Mus musculus Zrsr2-ps1, U2 small nuclear ribonucleoprotein auxiliary factor 35 kDa subunit-related protein 2-like

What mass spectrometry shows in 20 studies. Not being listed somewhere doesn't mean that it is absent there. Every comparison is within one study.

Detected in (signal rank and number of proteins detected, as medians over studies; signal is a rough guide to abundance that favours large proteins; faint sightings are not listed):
- spinal cord: no. 2600 of 6900 (1 study)
- cortical neurons: no. 4000 of 8600 (1 study)
- kidney glomerulus: no. 4200 of 8800 (1 study)
- retina: no. 3700 of 5900 (2 studies, 2700 to 4700)
- brain: no. 5500 of 9700 (2 studies, 5100 to 5900)
- hepatoma cells: no. 5300 of 8600 (1 study)
- primary neurons: no. 5500 of 9200 (1 study)
- striatum: no. 5700 of 8800 (1 study)

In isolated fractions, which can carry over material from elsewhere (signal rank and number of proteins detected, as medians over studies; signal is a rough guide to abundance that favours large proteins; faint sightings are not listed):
- forebrain excitatory neurons, nucleus: no. 610 of 2100 (1 study)

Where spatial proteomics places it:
- nucleus: liver

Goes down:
- EpCAM+ colonic epithelial cells sorted from distal colon of C57BL/6 mice; wild-type C. rodentium-attached cells (6 dpi) vs uninfected: 1.6x (n=3)
- EpCAM+ colonic epithelial cells sorted from distal colon of C57BL/6 mice; CRM12 C. rodentium-attached cells (6 dpi) vs uninfected: 1.6x (n=3)
- mouse embryonic fibroblasts and early iPSC colonies during reprogramming with Yamanaka factors; CYLD-deficient vs wild-type, day 3 of reprogramming: 1.7x (n=3)
- mouse embryonic stem cell-derived gastruloids; 72 h vs 0 h: 1.9x (n=3)
- mouse embryonic stem cell-derived gastruloids; 96 h vs 0 h: 1.9x (n=3)
- mouse embryonic stem cell-derived gastruloids; 120 h vs 0 h: 1.7x (n=3)

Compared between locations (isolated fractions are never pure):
- Mus musculus nuclear extract; lung vs liver, ZT7: 2.9x lower (n=3)

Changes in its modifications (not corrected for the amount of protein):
- S417 phosphorylation (Q64707): hippocampus of adult male C57BL/6N mice; pilocarpine-induced status epilepticus vs mock treatment, both 24 h after, diazepam given to both: 1.4x lower (n=4)
- S418 phosphorylation (Q64707): 3T3-L1 adipocytes differentiated in culture from fibroblasts; BCNU and auranofin (2 h) vs untreated, both without insulin: 2x lower (n=4)
- S418 phosphorylation (Q64707): mouse Ba/F3 cells expressing FLT3-ITD with the insertion in the juxtamembrane domain; quizartinib (24 h) vs untreated: 2.5x higher (n=4)
- S418 phosphorylation (Q64707): cortex of 4-6 week-old mice; TrkC D240A;D242A knock-in vs wild type: 1.3x lower (n=4)
- S50 phosphorylation (Q64707): mouse Ba/F3 cells expressing FLT3-ITD with the insertion in the juxtamembrane domain; quizartinib (24 h) vs untreated: 1.9x higher (n=4)